**Indole-4-carboxaldehyde**

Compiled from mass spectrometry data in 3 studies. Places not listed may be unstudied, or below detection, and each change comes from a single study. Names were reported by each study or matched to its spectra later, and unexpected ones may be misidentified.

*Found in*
cultured cells (Eggerthella lenta)  1 study
cultured cells (Fusobacterium nucleatum)  1 study
feces (Mus musculus)  1 study

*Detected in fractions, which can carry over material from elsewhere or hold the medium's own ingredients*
cultured cells, culture medium (Eggerthella lenta)  1 study